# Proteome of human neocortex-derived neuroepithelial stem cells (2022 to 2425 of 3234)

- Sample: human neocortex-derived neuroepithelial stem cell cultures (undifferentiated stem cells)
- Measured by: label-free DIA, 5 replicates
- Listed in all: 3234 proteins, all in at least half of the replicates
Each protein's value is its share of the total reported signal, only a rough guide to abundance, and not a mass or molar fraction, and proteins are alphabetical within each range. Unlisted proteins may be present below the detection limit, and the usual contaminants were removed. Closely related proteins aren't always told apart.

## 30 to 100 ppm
gene,protein name
AASDHPPT,L-aminoadipate-semialdehyde dehydrogenase-phosphopantetheinyl transferase
ABCB6,ATP-binding cassette sub-family B member 6
ABCC1,Multidrug resistance-associated protein 1
ABCF2,ATP-binding cassette sub-family F member 2
ABCF3,ATP-binding cassette sub-family F member 3
ABHD10,"Palmitoyl-protein thioesterase ABHD10, mitochondrial"
ABI2,Abl interactor 2
ACAA1,"3-ketoacyl-CoA thiolase, peroxisomal"
ACAD8,"Isobutyryl-CoA dehydrogenase, mitochondrial"
ACBD5,Acyl-CoA-binding domain-containing protein 5
ACSF2,"Medium-chain acyl-CoA ligase ACSF2, mitochondrial"
ACSL1,Long-chain-fatty-acid--CoA ligase 1
ACSS1,"Acetyl-coenzyme A synthetase 2-like, mitochondrial"
ACTL6B,Actin-like protein 6B
ADPGK,ADP-dependent glucokinase
ALDH5A1,"Succinate-semialdehyde dehydrogenase, mitochondrial"
ALG11,"GDP-Man:Man(3)GlcNAc(2)-PP-Dol alpha-1,2-mannosyltransferase"
AMPH,Amphiphysin
ANKRD17,Ankyrin repeat domain-containing protein 17
AP3B2,AP-3 complex subunit beta-2
AP3S1,AP-3 complex subunit sigma-1
APOOL,MICOS complex subunit MIC27
APP,Amyloid-beta precursor protein
ARFGAP1,ADP-ribosylation factor GTPase-activating protein 1
ARFGAP3,ADP-ribosylation factor GTPase-activating protein 3
ARHGAP18,Rho GTPase-activating protein 18
ARMC1,Armadillo repeat-containing protein 1
ARMCX3,Armadillo repeat-containing X-linked protein 3
ARPC5L,Actin-related protein 2/3 complex subunit 5-like protein
ARSA,Arylsulfatase A
ARVCF,Splicing regulator ARVCF
ASCC3,Activating signal cointegrator 1 complex subunit 3
ASMTL,Probable bifunctional dTTP/UTP pyrophosphatase/methyltransferase protein
ASPH,Aspartyl/asparaginyl beta-hydroxylase
ASPSCR1,Tether containing UBX domain for GLUT4
ATAD3A,ATPase family AAA domain-containing protein 3A
ATAD3C,ATPase family AAA domain-containing protein 3C
ATG16L1,Autophagy-related protein 16-1
ATOX1,Copper transport protein ATOX1
ATP5MK,"ATP synthase F(0) complex subunit k, mitochondrial"
ATRX,Transcriptional regulator ATRX
ATXN2,Ataxin-2
BAIAP2,BAR/IMD domain-containing adapter protein 2
BAZ1B,Tyrosine-protein kinase BAZ1B
BCKDHB,"2-oxoisovalerate dehydrogenase subunit beta, mitochondrial"
BCR,Breakpoint cluster region protein
BICD2,Protein bicaudal D homolog 2
BPNT2,"Golgi-resident adenosine 3',5'-bisphosphate 3'-phosphatase"
BRI3BP,BRI3-binding protein
BZW2,eIF5-mimic protein 1
C11orf68,UPF0696 protein C11orf68
CCDC47,PAT complex subunit CCDC47
CCDC9,Coiled-coil domain-containing protein 9
CDC16,Cell division cycle protein 16 homolog
CDC42BPB,Serine/threonine-protein kinase MRCK beta
CDC42EP4,Cdc42 effector protein 4
CDC73,Parafibromin
CDK5RAP3,CDK5 regulatory subunit-associated protein 3
CDS2,Phosphatidate cytidylyltransferase 2
CELF2,CUGBP Elav-like family member 2
CHCHD2,Coiled-coil-helix-coiled-coil-helix domain-containing protein 2
CHD3,Chromodomain-helicase-DNA-binding protein 3
CHD6,Chromodomain-helicase-DNA-binding protein 6
CHID1,Chitinase domain-containing protein 1
CLASP2,CLIP-associating protein 2
CLU,Clusterin
CMAS,N-acylneuraminate cytidylyltransferase
COASY,Bifunctional coenzyme A synthase
COL4A1,Collagen alpha-1(IV) chain
COQ9,"Ubiquinone biosynthesis protein COQ9, mitochondrial"
COX7A2L,"Cytochrome c oxidase subunit 7A2-like, mitochondrial"
CSNK1A1,Casein kinase I isoform alpha
CSNK1E,Casein kinase I isoform epsilon
CYP20A1,Cytochrome P450 20A1
DBR1,Lariat debranching enzyme
DCAF8,DDB1- and CUL4-associated factor 8
DCPS,m7GpppX diphosphatase
DDX18,ATP-dependent RNA helicase DDX18
DDX24,ATP-dependent RNA helicase DDX24
DDX50,ATP-dependent RNA helicase DDX50
DHRS4L2,Dehydrogenase/reductase SDR family member 4-like 2
DHX30,ATP-dependent RNA helicase DHX30
DIP2B,Disco-interacting protein 2 homolog B
DLGAP4,Disks large-associated protein 4
DNAAF10,Dynein axonemal assembly factor 10
DNAJC10,DnaJ homolog subfamily C member 10
DNAJC11,DnaJ homolog subfamily C member 11
DNAJC13,DnaJ homolog subfamily C member 13
DNM1,Dynamin-1
DPCD,Protein DPCD
DPM3,Dolichol-phosphate mannosyltransferase subunit 3
DPP9,Dipeptidyl peptidase 9
DPY19L1,Protein C-mannosyl-transferase DPY19L1
DVL3,Segment polarity protein dishevelled homolog DVL-3
ECI2,Enoyl-CoA delta isomerase 2
EEFSEC,Selenocysteine-specific elongation factor
EHD1,EH domain-containing protein 1
EIF2B2,Translation initiation factor eIF2B subunit beta
EIF2B3,Translation initiation factor eIF2B subunit gamma
EIF5A,Eukaryotic translation initiation factor 5A-1
EIPR1,EARP and GARP complex-interacting protein 1
ELMO2,Engulfment and cell motility protein 2
ELP2,Elongator complex protein 2
ELP3,Elongator complex protein 3
ENOPH1,Enolase-phosphatase E1
EPB41L3,Band 4.1-like protein 3
EPDR1,Mammalian ependymin-related protein 1
EPS15,Epidermal growth factor receptor substrate 15
EPS8,Epidermal growth factor receptor kinase substrate 8
ERI1,3'-5' exoribonuclease 1
ERI3,ERI1 exoribonuclease 3
ETFDH,"Electron transfer flavoprotein-ubiquinone oxidoreductase, mitochondrial"
ETHE1,"Persulfide dioxygenase ETHE1, mitochondrial"
EXOC5,Exocyst complex component 5
EXOC6B,Exocyst complex component 6B
EXOC7,Exocyst complex component 7
EXOC8,Exocyst complex component 8
FAM114A2,Protein FAM114A2
FAM120C,Constitutive coactivator of PPAR-gamma-like protein 2
FAM177A1,Protein FAM177A1
FAM50A,Protein FAM50A
FBXO22,F-box only protein 22
FECH,"Ferrochelatase, mitochondrial"
FGF2,Fibroblast growth factor 2
FLAD1,FAD synthase
FNDC3B,Fibronectin type III domain-containing protein 3B
FTH1,Ferritin heavy chain
FTSJ3,pre-rRNA 2'-O-ribose RNA methyltransferase FTSJ3
FUCA1,Tissue alpha-L-fucosidase
FXN,"Frataxin, mitochondrial"
GAP43,Neuromodulin
GATD1,Glutamine amidotransferase-like class 1 domain-containing protein 1
GATD3,"Glutamine amidotransferase-like class 1 domain-containing protein 3, mitochondrial"
GEMIN5,Gem-associated protein 5
GGCX,Vitamin K-dependent gamma-carboxylase
GHITM,Growth hormone-inducible transmembrane protein
GLYR1,Cytokine-like nuclear factor N-PAC
GMFB,Glia maturation factor beta
GNA11,Guanine nucleotide-binding protein subunit alpha-11
GNB4,Guanine nucleotide-binding protein subunit beta-4
GNPAT,Dihydroxyacetone phosphate acyltransferase
GOLGB1,Golgin subfamily B member 1
GOPC,Golgi-associated PDZ and coiled-coil motif-containing protein
GPR89A,Golgi pH regulator A
GSTM2,Glutathione S-transferase Mu 2
GTF3C5,General transcription factor 3C polypeptide 5
GUSB,Beta-glucuronidase
H6PD,GDH/6PGL endoplasmic bifunctional protein
HACD2,Very-long-chain (3R)-3-hydroxyacyl-CoA dehydratase 2
HBS1L,HBS1-like protein
HDAC1,Histone deacetylase 1
HECTD4,Probable E3 ubiquitin-protein ligase HECTD4
HGS,Hepatocyte growth factor-regulated tyrosine kinase substrate
HIBCH,"3-hydroxyisobutyryl-CoA hydrolase, mitochondrial"
HIKESHI,Protein Hikeshi
HINT2,Adenosine 5'-monophosphoramidase HINT2
HK3,Hexokinase-3
HLA-A,"HLA class I histocompatibility antigen, A alpha chain"
HLA-C,"HLA class I histocompatibility antigen, C alpha chain"
HMBS,Porphobilinogen deaminase
HNRNPLL,Heterogeneous nuclear ribonucleoprotein L-like
HSD17B7,3-keto-steroid reductase/17-beta-hydroxysteroid dehydrogenase 7
HSD17B8,(3R)-3-hydroxyacyl-CoA dehydrogenase
HSPBP1,Hsp70-binding protein 1
IQGAP2,Ras GTPase-activating-like protein IQGAP2
IRF2BPL,Probable E3 ubiquitin-protein ligase IRF2BPL
ISG15,Ubiquitin-like protein ISG15
ISOC1,Isochorismatase domain-containing protein 1
ITGA7,Integrin alpha-7
ITGB4,Integrin beta-4
IWS1,Protein IWS1 homolog
KAT7,Histone acetyltransferase KAT7
KCTD12,BTB/POZ domain-containing protein KCTD12
KDSR,3-ketodihydrosphingosine reductase
KGD4,Alpha-ketoglutarate dehydrogenase component 4
KIAA1217,Sickle tail protein homolog
KLC4,Kinesin light chain 4
LAMP2,Lysosome-associated membrane glycoprotein 2
LCP1,Plastin-2
LMF2,Lipase maturation factor 2
LPCAT1,Lysophosphatidylcholine acyltransferase 1
LRP1,Prolow-density lipoprotein receptor-related protein 1
MAN2B1,Lysosomal alpha-mannosidase
MAP1LC3B,Microtubule-associated protein 1 light chain 3 beta
MAP1S,Microtubule-associated protein 1S
MAP2K2,Dual specificity mitogen-activated protein kinase kinase 2
MAPK14,Mitogen-activated protein kinase 14
MECR,"Enoyl-[acyl-carrier-protein] reductase, mitochondrial"
METTL26,Methyltransferase-like 26
MFSD10,Major facilitator superfamily domain-containing protein 10
MOV10,Helicase MOV-10
MPDZ,Multiple PDZ domain protein
MPI,Mannose-6-phosphate isomerase
MRC2,C-type mannose receptor 2
MRPL2,Large ribosomal subunit protein uL2m
MRPL23,Large ribosomal subunit protein uL23m
MRPL43,Large ribosomal subunit protein mL43
MRPS2,Small ribosomal subunit protein uS2m
MRPS27,Small ribosomal subunit protein mS27
MRPS5,Small ribosomal subunit protein uS5m
MSH6,DNA mismatch repair protein Msh6
MTA1,Metastasis-associated protein MTA1
MTR,Methionine synthase
MTX1,Metaxin-1
MYCBP2,E3 ubiquitin-protein ligase MYCBP2
MYH14,Myosin-14
MYH2,Myosin-2
MYO1F,Unconventional myosin-If
MYO9B,Unconventional myosin-IXb
NAA10,N-alpha-acetyltransferase 10
NAT14,Probable N-acetyltransferase 14
NAXE,NAD(P)H-hydrate epimerase
NCAM1,Neural cell adhesion molecule 1
NCS1,Neuronal calcium sensor 1
NDRG3,Protein NDRG3
NDUFA11,NADH dehydrogenase [ubiquinone] 1 alpha subcomplex subunit 11
NDUFA7,NADH dehydrogenase [ubiquinone] 1 alpha subcomplex subunit 7
NDUFB9,NADH dehydrogenase [ubiquinone] 1 beta subcomplex subunit 9
NDUFS4,"NADH dehydrogenase [ubiquinone] iron-sulfur protein 4, mitochondrial"
NDUFS5,NADH dehydrogenase [ubiquinone] iron-sulfur protein 5
NECAP1,Adaptin ear-binding coat-associated protein 1
NEDD4,E3 ubiquitin-protein ligase NEDD4
NEU1,Sialidase-1
NFU1,"NFU1 iron-sulfur cluster scaffold homolog, mitochondrial"
NHLRC2,NHL repeat-containing protein 2
NIPSNAP3A,Protein NipSnap homolog 3A
NKX2-4,Homeobox protein Nkx-2.4
NOL11,Nucleolar protein 11
NOS1AP,Carboxyl-terminal PDZ ligand of neuronal nitric oxide synthase protein
NRAS,GTPase NRas
NUDCD3,NudC domain-containing protein 3
NUP153,Nuclear pore complex protein Nup153
NUP155,Nuclear pore complex protein Nup155
NUP37,Nucleoporin Nup37
NXF1,Nuclear RNA export factor 1
OCRL,Inositol polyphosphate 5-phosphatase OCRL
OTUD6B,Deubiquitinase OTUD6B
PALS2,Protein PALS2
PCCB,"Propionyl-CoA carboxylase beta chain, mitochondrial"
PCID2,PCI domain-containing protein 2
PDCD11,Protein RRP5 homolog
PDHA2,"Pyruvate dehydrogenase E1 component subunit alpha, testis-specific form, mitochondrial"
PDP1,"[Pyruvate dehydrogenase [acetyl-transferring]]-phosphatase 1, mitochondrial"
PDPR,"Pyruvate dehydrogenase phosphatase regulatory subunit, mitochondrial"
PDS5A,Sister chromatid cohesion protein PDS5 homolog A
PDXDC1,Pyridoxal-dependent decarboxylase domain-containing protein 1
PGM2L1,"Glucose 1,6-bisphosphate synthase"
PHF6,PHD finger protein 6
PHIP,PH-interacting protein
PHLDB1,Pleckstrin homology-like domain family B member 1
PIN1,Peptidyl-prolyl cis-trans isomerase NIMA-interacting 1
PKP1,Plakophilin-1
PLS3,Plastin-3
PML,Protein PML
PMM2,Phosphomannomutase 2
PNN,Pinin
POFUT1,GDP-fucose protein O-fucosyltransferase 1
POGLUT2,Protein O-glucosyltransferase 2
POLR2G,DNA-directed RNA polymerase II subunit RPB7
PPIC,Peptidyl-prolyl cis-trans isomerase C
PPID,Peptidyl-prolyl cis-trans isomerase D
PPIG,Peptidyl-prolyl cis-trans isomerase G
PPM1A,Protein phosphatase 1A
PPOX,Protoporphyrinogen oxidase
PPP2R5D,Serine/threonine-protein phosphatase 2A 56 kDa regulatory subunit delta isoform
PREX1,"Phosphatidylinositol 3,4,5-trisphosphate-dependent Rac exchanger 1 protein"
PRKAA1,5'-AMP-activated protein kinase catalytic subunit alpha-1
PRKCB,Protein kinase C beta type
PSMD10,26S proteasome non-ATPase regulatory subunit 10
PSMG1,Proteasome assembly chaperone 1
PTGES2,Prostaglandin E synthase 2
PTGFRN,Prostaglandin F2 receptor negative regulator
PTGR2,Prostaglandin reductase 2
PTPN1,Tyrosine-protein phosphatase non-receptor type 1
PTPN11,Tyrosine-protein phosphatase non-receptor type 11
PTPN23,Tyrosine-protein phosphatase non-receptor type 23
PTPRZ1,Receptor-type tyrosine-protein phosphatase zeta
PTRH2,"Peptidyl-tRNA hydrolase 2, mitochondrial"
PUM3,Pumilio homolog 3
QTRT1,Queuine tRNA-ribosyltransferase catalytic subunit 1
RAB1B,Ras-related protein Rab-1B
RAB23,Ras-related protein Rab-23
RAB2B,Ras-related protein Rab-2B
RAB4B,Ras-related protein Rab-4B
RAB8A,Ras-related protein Rab-8A
RABGGTA,Geranylgeranyl transferase type-2 subunit alpha
RABGGTB,Geranylgeranyl transferase type-2 subunit beta
RABL2B,Rab-like protein 2B
RAVER1,Ribonucleoprotein PTB-binding 1
RBX1,E3 ubiquitin-protein ligase RBX1
RCN2,Reticulocalbin-2
RETSAT,"All-trans-retinol 13,14-reductase"
RFC3,Replication factor C subunit 3
RFT1,Man(5)GlcNAc(2)-PP-dolichol translocation protein RFT1
RMDN1,Regulator of microtubule dynamics protein 1
RNF7,RING-box protein 2
RNMT,mRNA cap guanine-N(7) methyltransferase
ROCK1,Rho-associated protein kinase 1
RPS27L,Ribosomal protein eS27-like
RRAGC,Ras-related GTP-binding protein C
RRP12,RRP12-like protein
RTCA,RNA 3'-terminal phosphate cyclase
RTF1,RNA polymerase-associated protein RTF1 homolog
RUFY3,Protein RUFY3
RUSF1,RUS family member 1
SARM1,NAD(+) hydrolase SARM1
SCD5,Stearoyl-CoA desaturase 5
SEC63,Translocation protein SEC63 homolog
SELENOF,Selenoprotein F
SEPHS1,"Selenide, water dikinase 1"
SEPTIN6,Septin-6
SERBP1,SERPINE1 mRNA-binding protein 1
SF3B4,Splicing factor 3B subunit 4
SLC12A4,Solute carrier family 12 member 4
SLC1A4,Neutral amino acid transporter A
SLC25A12,"Electrogenic aspartate/glutamate antiporter SLC25A12, mitochondrial"
SLC30A1,Proton-coupled zinc antiporter SLC30A1
SLC4A2,Anion exchange protein 2
SLC7A5,Large neutral amino acids transporter small subunit 1
SLK,STE20-like serine/threonine-protein kinase
SMARCB1,SWI/SNF-related matrix-associated actin-dependent regulator of chromatin subfamily B member 1
SMARCC2,SWI/SNF complex subunit SMARCC2
SMCHD1,Structural maintenance of chromosomes flexible hinge domain-containing protein 1
SNCA,Alpha-synuclein
SNRPB,Small nuclear ribonucleoprotein-associated proteins B and B'
SNTB2,Beta-2-syntrophin
SNW1,SNW domain-containing protein 1
SPART,Spartin
SPATS2L,SPATS2-like protein
SPTLC1,Serine palmitoyltransferase 1
SPTLC2,Serine palmitoyltransferase 2
SQSTM1,Sequestosome-1
SRPK2,SRSF protein kinase 2
SRR,Serine racemase
SRRM1,Serine/arginine repetitive matrix protein 1
SRSF5,Serine/arginine-rich splicing factor 5
STAM,Signal transducing adapter molecule 1
STING1,Stimulator of interferon genes protein
STK24,Serine/threonine-protein kinase 24
STON1,Stonin-1
STX4,Syntaxin-4
STXBP6,Syntaxin-binding protein 6
SYAP1,Synapse-associated protein 1
TAB1,TGF-beta-activated kinase 1 and MAP3K7-binding protein 1
TBC1D15,TBC1 domain family member 15
TBC1D5,TBC1 domain family member 5
TBC1D9B,TBC1 domain family member 9B
TBCC,Tubulin-specific chaperone C
TBCE,Tubulin-specific chaperone E
TBPL1,TATA box-binding protein-like 1
TCAF1,TRPM8 channel-associated factor 1
TCEA2,Transcription elongation factor A protein 2
TCF25,Ribosome quality control complex subunit TCF25
TEX10,Testis-expressed protein 10
THOC6,THO complex subunit 6
THUMPD1,THUMP domain-containing protein 1
THUMPD3,tRNA (guanine(6)-N(2))-methyltransferase THUMP3
TJP2,Tight junction protein 2
TMEM11,"Transmembrane protein 11, mitochondrial"
TMEM179B,Transmembrane protein 179B
TMEM30A,Cell cycle control protein 50A
TMUB1,Transmembrane and ubiquitin-like domain-containing protein 1
TNC,Tenascin
TOLLIP,Toll-interacting protein
TPMT,Thiopurine S-methyltransferase
TRIM16,Tripartite motif-containing protein 16
TRIM2,Tripartite motif-containing protein 2
TRO,Trophinin
TUBB8,Tubulin beta-8 chain
TXNRD2,"Thioredoxin reductase 2, mitochondrial"
U2SURP,U2 snRNP-associated SURP motif-containing protein
UBAC2,Ubiquitin-associated domain-containing protein 2
UBE2D1,Ubiquitin-conjugating enzyme E2 D1
UBE2O,(E3-independent) E2 ubiquitin-conjugating enzyme
UBE2V1,Ubiquitin-conjugating enzyme E2 variant 1
UBE3A,Ubiquitin-protein ligase E3A
UBFD1,Ubiquitin domain-containing protein UBFD1
UBL5,Ubiquitin-like protein 5
UBQLN1,Ubiquilin-1
UBTF,Nucleolar transcription factor 1
UBXN6,UBX domain-containing protein 6
UNC119B,Protein unc-119 homolog B
UQCRB,Cytochrome b-c1 complex subunit 7
UQCRFS1,"Cytochrome b-c1 complex subunit Rieske, mitochondrial"
USP47,Ubiquitin carboxyl-terminal hydrolase 47
UTRN,Utrophin
VAPA,Vesicle-associated membrane protein-associated protein A
VPS33B,Vacuolar protein sorting-associated protein 33B
VPS4B,Vacuolar protein sorting-associated protein 4B
VPS53,Vacuolar protein sorting-associated protein 53 homolog
VRK1,Serine/threonine-protein kinase VRK1
VSNL1,Visinin-like protein 1
VTA1,Vacuolar protein sorting-associated protein VTA1 homolog
WASF2,Actin-binding protein WASF2
WASHC4,WASH complex subunit 4
WBP11,WW domain-binding protein 11
WDR44,WD repeat-containing protein 44
WDR82,WD repeat-containing protein 82
WNK1,Serine/threonine-protein kinase WNK1
XPO5,Exportin-5
XRCC1,DNA repair protein XRCC1
ZC3H7B,Zinc finger CCCH domain-containing protein 7B
ZCCHC3,Zinc finger CCHC domain-containing protein 3
ZFPL1,Zinc finger protein-like 1